Saccharomyces cerevisiae Nucleoside transporter FUN26 (FUN26) [P31381]

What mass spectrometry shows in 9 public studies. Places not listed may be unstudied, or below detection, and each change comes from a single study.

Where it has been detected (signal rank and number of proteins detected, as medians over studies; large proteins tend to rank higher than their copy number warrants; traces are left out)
- cultured cells | no. 2900 of 4600 (4 studies, 2000 to 3300)

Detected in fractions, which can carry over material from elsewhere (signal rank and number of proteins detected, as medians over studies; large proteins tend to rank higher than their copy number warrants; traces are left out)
- cultured cells, vacuolar membrane | no. 470 of 2600 (1 study)
- cultured cells, 24,000 g pellet | no. 710 of 3400 (1 study)
- cultured cells, 12,000 g pellet | no. 840 of 3600 (1 study)
- cultured cells, carbonate-washed membranes | no. 870 of 2900 (1 study)

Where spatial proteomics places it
- vacuole | yeast cells

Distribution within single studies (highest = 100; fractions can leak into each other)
- fractions of cultured cells: carbonate-washed membranes 100, ER membranes, Rtn1 immunoisolation 77, crude membranes 46, whole 16
- fractions of cultured cells: 24,000 g pellet 100, 12,000 g pellet 97, 6,000 g pellet 74, 3,000 g pellet 33, down to 78,000 g pellet 24

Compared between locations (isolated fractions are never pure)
- Saccharomyces cerevisiae cells expressing Elo3 bait grown in SCD complete medium; Elo3-isolated ER membranes vs whole cell lysate: 8.9x higher (n=3)
- Saccharomyces cerevisiae cells expressing Rtn1 bait grown in SCD complete medium; Rtn1-isolated ER membranes vs whole cell lysate: 7.7x higher (n=3)

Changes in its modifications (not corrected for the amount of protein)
- S27 phosphorylation (P31381): Saccharomyces cerevisiae cells grown in SD medium; PKA inhibitor vs untreated, in exponential growth: 5.5x higher (n=3)
- S27 phosphorylation (P31381): Saccharomyces cerevisiae cells grown in SD medium; 8 days of starvation vs exponential growth, both untreated: 5.3x higher (n=3)
- S27 phosphorylation (P31381): Saccharomyces cerevisiae cells grown in SD medium; heat shock vs exponential growth, both untreated: 6.3x higher (n=3)
- S293 phosphorylation (P31381): Saccharomyces cerevisiae wild-type cells grown in synthetic dextrose complete medium; nitrogen starvation vs exponential growth, wild type: 4.8x higher (n=6)
- S31 phosphorylation (P31381): Saccharomyces cerevisiae cells grown in SD medium; 8 days of starvation vs exponential growth, both untreated: 3.6x higher (n=3)
- S58 phosphorylation (P31381): Saccharomyces cerevisiae wild-type cells grown in synthetic dextrose complete medium; nitrogen starvation vs exponential growth, wild type: 12x higher (n=6)